**Proteins of phagosomes from resting mouse RAW264.7 macrophages (rows 1–173 of 2777)**

Mouse RAW264.7 macrophages were fed inert beads, and after about 30 minutes the bead-containing phagosomes were floated out on a sucrose gradient and analysed by mass spectrometry. The cells were not stimulated, so this is the baseline phagosome. A phagosome starts as a patch of plasma membrane and matures by fusing with endosomes and lysosomes, which acidify it and deliver digestive enzymes.

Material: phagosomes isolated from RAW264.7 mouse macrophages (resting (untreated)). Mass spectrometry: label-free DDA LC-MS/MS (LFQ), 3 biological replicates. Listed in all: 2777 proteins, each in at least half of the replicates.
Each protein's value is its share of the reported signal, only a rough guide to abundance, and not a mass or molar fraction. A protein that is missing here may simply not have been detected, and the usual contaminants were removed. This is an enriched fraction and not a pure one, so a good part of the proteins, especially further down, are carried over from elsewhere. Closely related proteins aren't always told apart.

  Vimentin (Vim) — 10%, annotated in: cytoplasm and cytoskeleton
  Probable ATP-dependent RNA helicase DDX5 (Ddx5) — 4.3%, annotated in: nucleus and nucleolus
  ATP-dependent RNA helicase DDX3X (Ddx3x/D1Pas1) — 3%, annotated in: cell membrane and nucleus
  Glyceraldehyde-3-phosphate dehydrogenase (Gapdh) — 2.7%, annotated in: cytoplasm and cytosol
  Elongation factor 1-alpha 1 (Eef1a1) — 1.8%, annotated in: cytoplasm and nucleus
  Histone H2B type 1-C/E/G (H2bc4/H2bc18/H2bc9/…) — 1.7%, annotated in: nucleus and chromosome
  Pyruvate kinase PKM (Pkm) — 1.6%, annotated in: cytoplasm and nucleus
  Heat shock cognate 71 kDa protein (Hspa8) — 1.5%, annotated in: cytoplasm and melanosome
  Plectin (Plec) — 1.3%, annotated in: cytoplasm and cytoskeleton
  Actin, cytoplasmic 1 (Actb) — 1.3%, annotated in: cytoplasm and cytoskeleton
  Annexin A5 (Anxa5) — 1.2%
  Prelamin-A/C (Lmna) — 1.2%, annotated in: nucleus and nucleoplasm
  Annexin A2 (Anxa2) — 1.1%, annotated in: secreted and extracellular space
  Histone H2A type 2-C (H2ac20/Hist2h2aa1) — 1%, annotated in: nucleus and chromosome
  Myosin-9 (Myh9) — 0.95%, annotated in: cytoplasm and cytoskeleton
  V-type proton ATPase catalytic subunit A (Atp6v1a) — 0.87%, annotated in: cytoplasm and cytosol
  V-type proton ATPase subunit B, brain isoform (Atp6v1b2) — 0.83%, annotated in: apical cell membrane and melanosome
  Stomatin (Stom) — 0.83%, annotated in: cell membrane and cytoplasm
  Histone H4 (H4c1) — 0.81%, annotated in: nucleus and chromosome
  Endoplasmic reticulum chaperone BiP (Hspa5) — 0.69%, annotated in: endoplasmic reticulum and melanosome
  Ubiquitin-associated protein 2-like (Ubap2l) — 0.62%, annotated in: nucleus and chromosome
  Ras-related protein Rab-7a (Rab7a) — 0.61%, annotated in: cytoplasmic vesicle and phagosome membrane
  Non-POU domain-containing octamer-binding protein (Nono) — 0.58%, annotated in: nucleus and nucleolus
  ATP synthase F(1) complex subunit alpha, mitochondrial (Atp5f1a) — 0.58%, annotated in: mitochondrion and cell membrane
  Myoferlin (Myof) — 0.55%, annotated in: cell membrane and nucleus
  Ribonucleoprotein PTB-binding 1 (Raver1) — 0.55%, annotated in: nucleus and cytoplasm
  LIM and SH3 domain protein 1 (Lasp1) — 0.54%, annotated in: cytoplasm and cell cortex
  Interferon-induced transmembrane protein 3 (Ifitm3) — 0.53%, annotated in: cell membrane and late endosome membrane
  Exportin-2 (Cse1l) — 0.5%, annotated in: cytoplasm and nucleus
  ATP synthase F(1) complex catalytic subunit beta, mitochondrial (Atp5f1b) — 0.5%, annotated in: mitochondrion
  Splicing factor 1 (Sf1) — 0.5%, annotated in: nucleus
  Eukaryotic translation initiation factor 4H (Eif4h) — 0.49%, annotated in: cytoplasm and perinuclear region
  Sodium/potassium-transporting ATPase subunit alpha-1 (Atp1a1) — 0.47%, annotated in: cell membrane and basolateral cell membrane
  Prolow-density lipoprotein receptor-related protein 1 (Lrp1) — 0.46%, annotated in: cell membrane and membrane
  Lysozyme C-1 (Lyz1) — 0.46%, annotated in: secreted
  Ubiquitin-ribosomal protein eL40 fusion protein (Uba52/Rps27a/Ubb/…) — 0.44%, annotated in: cytoplasm and nucleus
  Lipoprotein lipase (Lpl) — 0.43%, annotated in: cell membrane and secreted
  Rho guanine nucleotide exchange factor 2 (Arhgef2) — 0.4%, annotated in: cytoplasm and cytoskeleton
  Peptidyl-prolyl cis-trans isomerase NIMA-interacting 1 (Pin1) — 0.39%, annotated in: nucleus and cytoplasm
  Annexin A1 (Anxa1) — 0.39%, annotated in: nucleus and cytoplasm
  Tubulin alpha-1B chain (Tuba1b) — 0.38%, annotated in: cytoplasm and cytoskeleton
  Regulation of nuclear pre-mRNA domain-containing protein 2 (Rprd2) — 0.34%
  V-type proton ATPase subunit d 1 (Atp6v0d1) — 0.33%, annotated in: membrane and lysosome
  Muscleblind-like protein 1 (Mbnl1) — 0.32%, annotated in: nucleus and cytoplasm
  Transferrin receptor protein 1 (Tfrc) — 0.32%, annotated in: cell membrane and melanosome
  Tubulin beta-4B chain (Tubb4b) — 0.31%, annotated in: cytoplasm and cytoskeleton
  Macrophage-capping protein (Capg) — 0.31%, annotated in: nucleus and cytoplasm
  Cysteine-rich protein 1 (Crip1) — 0.3%
  Trifunctional enzyme subunit beta, mitochondrial (Hadhb) — 0.29%, annotated in: mitochondrion and endoplasmic reticulum
  Protein disulfide-isomerase A3 (Pdia3) — 0.28%, annotated in: endoplasmic reticulum and melanosome
  Vesicle-associated membrane protein 8 (Vamp8) — 0.28%, annotated in: lysosome and late endosome membrane
  Guanine nucleotide-binding protein G(i) subunit alpha-2 (Gnai2) — 0.27%, annotated in: cytoplasm and cytoskeleton
  Adenylosuccinate lyase (Adsl) — 0.27%
  Clathrin heavy chain 1 (Cltc) — 0.27%, annotated in: cytoplasmic vesicle membrane and membrane
  BAG family molecular chaperone regulator 3 (Bag3) — 0.27%, annotated in: nucleus and cytoplasm
  Small ribosomal subunit protein eS27 (Rps27) — 0.27%, annotated in: cytoplasm and nucleus
  Large ribosomal subunit protein eL38 (Rpl38) — 0.26%, annotated in: cytoplasm
  Alpha-enolase (Eno1) — 0.26%, annotated in: cytoplasm and cell membrane
  Ragulator complex protein LAMTOR1 (Lamtor1) — 0.26%, annotated in: lysosome and late endosome membrane
  V-type proton ATPase subunit E 1 (Atp6v1e1) — 0.26%, annotated in: apical cell membrane and cytoplasmic vesicle
  Filamin-A (Flna) — 0.25%, annotated in: cytoplasm and cell cortex
  Annexin A4 (Anxa4) — 0.24%, annotated in: zymogen granule membrane
  ATP-dependent RNA helicase DDX3Y (Ddx3y) — 0.24%, annotated in: cytoplasm and nucleus
  Heat shock protein HSP 90-beta (Hsp90ab1) — 0.23%, annotated in: cytoplasm and melanosome
  5'-3' exoribonuclease 2 (Xrn2) — 0.23%, annotated in: nucleus and nucleolus
  Myosin light polypeptide 6 (Myl6) — 0.23%
  Cytospin-B (Specc1) — 0.23%, annotated in: nucleus and membrane
  Ras-related protein Rab-14 (Rab14) — 0.22%, annotated in: recycling endosome and early endosome membrane
  V-type proton ATPase subunit G 1 (Atp6v1g1) — 0.22%, annotated in: apical cell membrane
  Nuclear pore complex protein Nup98-Nup96 (Nup98) — 0.22%, annotated in: nucleus and nuclear pore complex
  Tubulin beta-5 chain (Tubb5) — 0.22%, annotated in: cytoplasm and cytoskeleton
  Talin-1 (Tln1) — 0.22%, annotated in: cell projection and ruffle membrane
  Microtubule-actin cross-linking factor 1, isoforms 1/2/3/4 (Macf1) — 0.22%, annotated in: cytoplasm and cytoskeleton
  NADPH oxidase 2 (Cybb) — 0.22%, annotated in: cell membrane
  Beta-actin-like protein 2 (Actbl2) — 0.22%, annotated in: cytoplasm and cytoskeleton
  Profilin-1 (Pfn1) — 0.21%, annotated in: cytoplasm and cytoskeleton
  Heterogeneous nuclear ribonucleoprotein H (Hnrnph1) — 0.21%, annotated in: nucleus and nucleoplasm
  Peptidyl-prolyl cis-trans isomerase A (Ppia) — 0.21%, annotated in: cytoplasm and secreted
  60 kDa heat shock protein, mitochondrial (Hspd1) — 0.21%, annotated in: mitochondrion
  Muscleblind-like protein 2 (Mbnl2) — 0.2%, annotated in: nucleus and cytoplasm
  Heterogeneous nuclear ribonucleoproteins A2/B1 (Hnrnpa2b1) — 0.19%, annotated in: nucleus and nucleoplasm
  Nucleolin (Ncl) — 0.18%, annotated in: nucleus and nucleolus
  Lamin-B1 (Lmnb1) — 0.18%, annotated in: nucleus
  Eukaryotic translation initiation factor 4 gamma 2 (Eif4g2) — 0.18%
  Coronin-1A (Coro1a) — 0.17%, annotated in: cytoplasm and cytoskeleton
  Heterogeneous nuclear ribonucleoprotein L (Hnrnpl) — 0.17%, annotated in: nucleus and nucleoplasm
  Cysteine and glycine-rich protein 1 (Csrp1) — 0.16%, annotated in: nucleus
  Cofilin-1 (Cfl1) — 0.16%, annotated in: nucleus and cytoplasm
  Cbp/p300-interacting transactivator 2 (Cited2) — 0.16%, annotated in: nucleus
  3-ketoacyl-CoA thiolase A, peroxisomal (Acaa1a/Acaa1b) — 0.16%, annotated in: peroxisome
  Dolichyl-diphosphooligosaccharide--protein glycosyltransferase subunit 1 (Rpn1) — 0.16%, annotated in: endoplasmic reticulum
  Eukaryotic initiation factor 4A-I (Eif4a1) — 0.16%, annotated in: cytoplasm and perinuclear region
  High affinity immunoglobulin epsilon receptor subunit gamma (Fcer1g) — 0.15%, annotated in: cell membrane
  RNA-binding protein 14 (Rbm14) — 0.15%, annotated in: nucleus and nucleolus
  Rho guanine nucleotide exchange factor 1 (Arhgef1) — 0.15%, annotated in: cytoplasm and membrane
  NEDD4 family-interacting protein 2 (Ndfip2) — 0.15%, annotated in: endosome membrane and Golgi
  Lysosome-associated membrane glycoprotein 1 (Lamp1) — 0.15%, annotated in: lysosome and endosome membrane
  Ras-related protein Rab-8A (Rab8a) — 0.14%, annotated in: cell membrane and Golgi
  T-complex protein 1 subunit gamma (Cct3) — 0.14%, annotated in: cytoplasm
  Heterogeneous nuclear ribonucleoprotein K (Hnrnpk) — 0.14%, annotated in: cytoplasm and nucleus
  Tyrosine-protein kinase HCK (Hck) — 0.14%, annotated in: cytoplasmic vesicle and secretory vesicle
  Vasodilator-stimulated phosphoprotein (Vasp) — 0.14%, annotated in: cytoplasm and cytoskeleton
  RNA-binding protein FUS (Fus) — 0.14%, annotated in: nucleus
  Cell division control protein 42 homolog (Cdc42) — 0.14%, annotated in: cell membrane and midbody
  AP-4 complex accessory subunit RUSC1 (Rusc1) — 0.14%, annotated in: cytoplasm and nucleus
  Tyrosine-protein phosphatase non-receptor type 6 (Ptpn6) — 0.14%, annotated in: cytoplasm and nucleus
  Ras-related protein Rap-1b (Rap1b) — 0.14%, annotated in: cell membrane and cytoplasm
  Syntaxin-7 (Stx7) — 0.13%, annotated in: early endosome membrane
  Histone H3.2 (H3c2/H3c1/H3-3a/…) — 0.13%, annotated in: nucleus and chromosome
  EH domain-containing protein 1 (Ehd1) — 0.13%, annotated in: recycling endosome membrane and early endosome membrane
  Annexin A6 (Anxa6) — 0.13%, annotated in: cytoplasm and melanosome
  ADP/ATP translocase 2 (Slc25a5) — 0.13%, annotated in: mitochondrion and membrane
  Cytochrome b-245 light chain (Cyba) — 0.13%, annotated in: cell membrane
  Stress-70 protein, mitochondrial (Hspa9) — 0.13%, annotated in: mitochondrion and nucleus
  Non-selective voltage-gated ion channel VDAC2 (Vdac2) — 0.13%, annotated in: mitochondrion and membrane
  RNA-binding motif, single-stranded-interacting protein 1 (Rbms1) — 0.13%, annotated in: nucleus
  Ras-related C3 botulinum toxin substrate 2 (Rac2) — 0.13%, annotated in: cytoplasm and membrane
  EMILIN-2 (Emilin2) — 0.12%, annotated in: secreted and extracellular space
  Intermembrane lipid transfer protein VPS13C (Vps13c) — 0.12%, annotated in: mitochondrion and lipid droplet
  Cation-independent mannose-6-phosphate receptor (Igf2r) — 0.12%, annotated in: Golgi and endosome membrane
  Calmodulin-3 (Calm3/Calm2/Calm1/…) — 0.12%, annotated in: cytoplasm and cytoskeleton
  Ras-related protein Rab-1A (Rab1a) — 0.12%, annotated in: Golgi and endoplasmic reticulum
  V-type proton ATPase subunit H (Atp6v1h) — 0.12%, annotated in: cytoplasmic vesicle and clathrin-coated vesicle membrane
  Probable ATP-dependent RNA helicase DDX17 (Ddx17) — 0.12%, annotated in: nucleus and nucleolus
  Macrophage scavenger receptor types I and II (Msr1) — 0.11%, annotated in: membrane
  Heterogeneous nuclear ribonucleoprotein A3 (Hnrnpa3) — 0.11%, annotated in: nucleus
  V-type proton ATPase subunit D (Atp6v1d) — 0.11%, annotated in: membrane and cytoplasmic vesicle
  Heterogeneous nuclear ribonucleoprotein M (Hnrnpm) — 0.11%, annotated in: nucleus
  SAP domain-containing ribonucleoprotein (Sarnp) — 0.11%, annotated in: nucleus
  Sarcoplasmic/endoplasmic reticulum calcium ATPase 2 (Atp2a2) — 0.11%, annotated in: endoplasmic reticulum and sarcoplasmic reticulum membrane
  Elongation factor 2 (Eef2) — 0.11%, annotated in: cytoplasm and nucleus
  Ubiquitin-associated protein 2 (Ubap2) — 0.11%, annotated in: nucleus and chromosome
  Ras GTPase-activating-like protein IQGAP1 (Iqgap1) — 0.11%, annotated in: cell membrane and nucleus
  Ras-related protein Rab-11A (Rab11a/Rab11b) — 0.11%, annotated in: cell membrane and endosome membrane
  Small ribosomal subunit protein eS7 (Rps7) — 0.11%, annotated in: cytoplasm and cytoskeleton
  Basigin (Bsg) — 0.11%, annotated in: cell membrane and photoreceptor inner segment
  Secretory carrier-associated membrane protein 3 (Scamp3) — 0.1%, annotated in: membrane
  Cathepsin D (Ctsd) — 0.1%, annotated in: lysosome and melanosome
  Macrosialin (Cd68) — 0.1%, annotated in: endosome membrane and lysosome
  Nuclear pore complex protein Nup214 (Nup214) — 0.1%, annotated in: nucleus and nuclear pore complex
  PCNA-associated factor (Pclaf) — 0.1%, annotated in: nucleus and cytoplasm
  Protein disulfide-isomerase (P4hb) — 0.1%, annotated in: endoplasmic reticulum and melanosome
  V-type proton ATPase subunit C 1 (Atp6v1c1) — 0.098%, annotated in: cytoplasmic vesicle and secretory vesicle
  Large ribosomal subunit protein uL30 (Rpl7) — 0.098%, annotated in: cytoplasm
  Transgelin-2 (Tagln2) — 0.098%
  Calreticulin (Calr) — 0.098%, annotated in: endoplasmic reticulum and cytoplasm
  Early endosome antigen 1 (Eea1) — 0.097%, annotated in: cytoplasm and early endosome membrane
  Cytochrome c, somatic (Cycs) — 0.097%, annotated in: mitochondrion
  Endoplasmin (Hsp90b1) — 0.097%, annotated in: endoplasmic reticulum and sarcoplasmic reticulum lumen
  Sorting nexin-27 (Snx27) — 0.097%, annotated in: early endosome membrane and cytoplasm
  H-2 class I histocompatibility antigen, D-D alpha chain (H2-D1) — 0.096%, annotated in: membrane
  U4/U6 small nuclear ribonucleoprotein Prp31 (Prpf31) — 0.095%, annotated in: nucleus and cajal body
  Large ribosomal subunit protein uL6 (Rpl9) — 0.095%, annotated in: cytoplasm
  Non-selective voltage-gated ion channel VDAC1 (Vdac1) — 0.094%, annotated in: mitochondrion and cell membrane
  RNA-splicing ligase RtcB homolog (Rtcb) — 0.094%, annotated in: nucleus and cytoplasm
  SRA stem-loop-interacting RNA-binding protein, mitochondrial (Slirp) — 0.093%, annotated in: mitochondrion and nucleus
  Protein PRRC2C (Prrc2c) — 0.093%, annotated in: cytoplasm and stress granule
  D-3-phosphoglycerate dehydrogenase (Phgdh) — 0.093%
  Actin, alpha skeletal muscle (Acta1/Actc1/Actg2/…) — 0.092%, annotated in: cytoplasm and cytoskeleton
  Ras-related protein Rab-6A (Rab6a/Rab6b) — 0.091%, annotated in: Golgi and cytoplasmic vesicle
  Prohibitin 1 (Phb1) — 0.091%, annotated in: mitochondrion and nucleus
  ADP-ribosylation factor-like protein 8B (Arl8b) — 0.091%, annotated in: late endosome membrane and lysosome
  Kinesin-like protein KIFC1 (Kifc1) — 0.091%, annotated in: nucleus and cytoplasm
  Proteolipid protein 2 (Plp2) — 0.09%, annotated in: membrane
  ATP-dependent RNA helicase DDX42 (Ddx42) — 0.09%, annotated in: cytoplasm and nucleus
  Glutamate dehydrogenase 1, mitochondrial (Glud1) — 0.09%, annotated in: mitochondrion and endoplasmic reticulum
  Platelet glycoprotein 4 (Cd36) — 0.089%, annotated in: cell membrane and apical cell membrane
  DNA (cytosine-5)-methyltransferase 1 (Dnmt1) — 0.088%, annotated in: nucleus and cytoplasm
  Ras GTPase-activating protein-binding protein 1 (G3bp1) — 0.088%, annotated in: cytoplasm and cytosol
  Lymphocyte cytosolic protein 2 (Lcp2) — 0.088%, annotated in: cytoplasm
  Polyadenylate-binding protein 1 (Pabpc1) — 0.087%, annotated in: cytoplasm and stress granule
  Splicing factor, proline- and glutamine-rich (Sfpq) — 0.087%, annotated in: nucleus and cytoplasm
  Iron-sulfur cluster assembly enzyme ISCU (Iscu) — 0.087%, annotated in: mitochondrion

Phagosome membrane machinery ranks high, including V-type ATPase subunits, Rab7a, stomatin, VAMP8 and the annexins. Nuclear proteins such as DDX5, histones, lamin A/C and NONO also rank near the top, so the fraction carries material from other compartments and is not a pure organelle.